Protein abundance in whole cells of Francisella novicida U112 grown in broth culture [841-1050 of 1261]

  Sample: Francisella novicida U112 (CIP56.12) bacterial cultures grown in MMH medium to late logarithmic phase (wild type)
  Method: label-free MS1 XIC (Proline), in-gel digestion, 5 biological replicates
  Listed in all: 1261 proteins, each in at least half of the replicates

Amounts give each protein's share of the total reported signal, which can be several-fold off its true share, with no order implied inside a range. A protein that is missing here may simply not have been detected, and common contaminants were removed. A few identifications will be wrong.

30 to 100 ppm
id	protein
coaD	Phosphopantetheine adenylyltransferase
coq7	3-demethoxyubiquinol 3-hydroxylase
cysN	Sulfate adenylyltransferase subunit 1
dtd	D-aminoacyl-tRNA deacylase
fmt	Methionyl-tRNA formyltransferase
FTN_0055	
FTN_0066	
FTN_0082	Predicted hydrolase of the HAD superfamily
FTN_0089	Allophanate hydrolase subunit 2
FTN_0104	Phosphoheptose isomerase
FTN_0114	
FTN_0133	Ribonuclease II family protein
FTN_0137	Uncharacterized protein
FTN_0144	
FTN_0150	YggT family protein
FTN_0158	L-threonylcarbamoyladenylate synthase
FTN_0173	
FTN_0174	
FTN_0201	Uncharacterized protein
FTN_0202	
FTN_0210	DUF7939 domain-containing protein
FTN_0218	
FTN_0231	
FTN_0269	C4-dicarboxylate anaerobic carrier
FTN_0273	
FTN_0274	tRNA threonylcarbamoyladenosine biosynthesis protein TsaE
FTN_0296	
FTN_0299	
FTN_0318	Uncharacterized protein
FTN_0321	
FTN_0324	Uncharacterized protein
FTN_0350	
FTN_0354	
FTN_0359	Short-chain alcohol dehydrogenase-like dehydrogenase
FTN_0388	Uncharacterized protein
FTN_0389	Type IV pili, pilus assembly protein
FTN_0392	Transcriptional regulator, LysR family
FTN_0400	Uncharacterized protein
FTN_0404	peptide-methionine (R)-S-oxide reductase
FTN_0413	
FTN_0414	Type IV pili, pilus assembly protein
FTN_0416	
FTN_0448	
FTN_0449	Uncharacterized protein
FTN_0450	Uncharacterized protein
FTN_0465	Sua5/YciO/YrdC family protein
FTN_0479	Metallopeptidase, M50B family
FTN_0495	
FTN_0506	
FTN_0509	site-specific DNA-methyltransferase (adenine-specific)
FTN_0511	Shikimate 5-dehydrogenase
FTN_0512	
FTN_0520	
FTN_0534	Conserved hypothetical membrane protein
FTN_0552	
FTN_0556	Uncharacterized protein
FTN_0566	Mechanosensitive ion channel protein
FTN_0567	tRNA synthetase class II (D, K and N)
FTN_0568	BirA-like protein
FTN_0573	Uncharacterized protein
FTN_0574	
FTN_0587	Deoxyguanosinetriphosphate triphosphohydrolase-like protein
FTN_0590	Uncharacterized protein
FTN_0599	Gamma-glutamylcyclotransferase
FTN_0603	
FTN_0607	
FTN_0620	Major facilitator superfamily (MFS) transport protein
FTN_0623	
FTN_0634	Oxidoreductase, short chain dehydrogenase/reductase family
FTN_0643	Uncharacterized protein
FTN_0657	Metallopeptidase, M16 family
FTN_0679	
FTN_0694	
FTN_0700	L-Ala-D/L-Glu epimerase
FTN_0710	Type I restriction enzyme endonuclease subunit
FTN_0718	Membrane fusion protein
FTN_0721	Uncharacterized protein
FTN_0747	Amino acid-polyamine-organocation (APC) superfamily protein
FTN_0751	
FTN_0752	Core domain-containing protein
FTN_0753	Uncharacterized protein
FTN_0763	Thioesterase superfamily protein
FTN_0766	
FTN_0788	Uncharacterized protein
FTN_0814	
FTN_0820	
FTN_0822	Para-aminobenzoate synthase component I
FTN_0827	Carbon-nitrogen hydrolase family protein
FTN_0830	
FTN_0832	Proton-dependent oligopeptide transporter (POT) family protein, di-or tripeptide:H+ symporter
FTN_0835	Uncharacterized protein
FTN_0838	
FTN_0849	
FTN_0850	Transcriptional regulator
FTN_0892	Short chain dehydrogenase
FTN_0910	Sugar:cation symporter family protein
FTN_0912	
FTN_0923	Uncharacterized protein
FTN_0928	
FTN_0948	
FTN_0960	Methylamine utilization protein MauE
FTN_0994	Hypothetical membrane protein
FTN_1015	Isochorismatase family protein
FTN_1019	
FTN_1024	RmuC family protein
FTN_1034	
FTN_1036	Uncharacterized protein
FTN_1039	
FTN_1046	
FTN_1067	
FTN_1069	Uncharacterized protein
FTN_1071	Uncharacterized protein
FTN_1077	GTP cyclohydrolase 1 type 2 homolog
FTN_1079	Sugar porter (SP) family
FTN_1092	
FTN_1114	
FTN_1127	
FTN_1138	
FTN_1140	
FTN_1152	site-specific DNA-methyltransferase (adenine-specific)
FTN_1196	Nucleoid-associated protein FTN_1196
FTN_1211	Haloacid dehalogenase-like hydrolase
FTN_1218	Glycosyl transferase, group 1
FTN_1233	Haloacid dehalogenase-like hydrolase
FTN_1237	
FTN_1239	5-formyltetrahydrofolate cyclo-ligase
FTN_1253	
FTN_1254	Uncharacterized protein
FTN_1264	
FTN_1265	Peptidoglycan hydrolase
FTN_1267	ATP-binding Cassette (ABC) superfamily protein
FTN_1269	Uncharacterized protein
FTN_1273	Long-chain-fatty-acid--CoA ligase
FTN_1280	Tryptophan repressor binding protein-like flavidoxin
FTN_1286	
FTN_1295	
FTN_1297	Uncharacterized protein
FTN_1311	Type VI lipoprotein IgE-like C-terminal domain-containing protein
FTN_1313	Uncharacterized protein
FTN_1320	Uncharacterized protein
FTN_1369	Uncharacterized protein
FTN_1374	
FTN_1392	Rhodanese-related sulfurtransferase
FTN_1398	Acetyltransferase
FTN_1413	Replication-associated recombination protein A
FTN_1423	
FTN_1435	Arsenate reductase
FTN_1452	
FTN_1466	Uncharacterized protein
FTN_1468	dITP/XTP pyrophosphatase
FTN_1488	Prophage maintenance system killer protein (DOC)
FTN_1489	Uncharacterized protein
FTN_1505	Uncharacterized protein
FTN_1507	Pilus assembly protein
FTN_1526	Dihydrolipoamide dehydrogenase
FTN_1551	
FTN_1589	
FTN_1599	
FTN_1620	
FTN_1626	
FTN_1627	Uncharacterized protein
FTN_1641	
FTN_1654	Lysosomal dipeptide transporter MFSD1
FTN_1655	
FTN_1656	Uncharacterized protein
FTN_1669	
FTN_1697	Galactose mutarotase
FTN_1701	Glutamate decarboxylase
FTN_1714	
FTN_1727	
FTN_1737	
FTN_1753	Rieske (2Fe-2S) domain protein
FTN_1760	Zinc-binding alcohol dehydrogenase
hemA	Glutamyl-tRNA reductase
hemC	Porphobilinogen deaminase
hemH	Ferrochelatase
lgt	Phosphatidylglycerol--prolipoprotein diacylglyceryl transferase
lolA	Outer-membrane lipoprotein carrier protein
lpxK	Tetraacyldisaccharide 4'-kinase
murD	UDP-N-acetylmuramoylalanine--D-glutamate ligase
nuoH	NADH-quinone oxidoreductase subunit H
panD	Aspartate 1-decarboxylase
pth	Peptidyl-tRNA hydrolase
recR	Recombination protein RecR
rimM	Ribosome maturation factor RimM
rnc	Ribonuclease 3
rpsT	Small ribosomal subunit protein bS20
rsmA	Ribosomal RNA small subunit methyltransferase A
rsmH	Ribosomal RNA small subunit methyltransferase H
smpB	SsrA-binding protein
tmk	Thymidylate kinase
trmB	tRNA (guanine-N(7)-)-methyltransferase
trmD	tRNA (guanine-N(1)-)-methyltransferase
truB	tRNA pseudouridine synthase B
ttcA2	tRNA-cytidine(32) 2-sulfurtransferase 2
ung	Uracil-DNA glycosylase

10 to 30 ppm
id	accession	name
anmK	A0Q7I7	Anhydro-N-acetylmuramic acid kinase
FTN_0143	FTN_0143	Monovalent cation:proton antiporter
FTN_0186	FTN_0186	
FTN_0353	FTN_0353	
FTN_0677	FTN_0677	Uncharacterized protein
FTN_0712	FTN_0712	
FTN_0802	FTN_0802	Uncharacterized protein
FTN_0967	FTN_0967	
FTN_1073	FTN_1073	Endonuclease
FTN_1347	FTN_1347	
FTN_1440	FTN_1440	Uncharacterized protein
FTN_1454	FTN_1454	NAD/FAD-binding protein
rnhB	A0Q7F9	Ribonuclease HII
rpiA	A0Q756	Ribose-5-phosphate isomerase A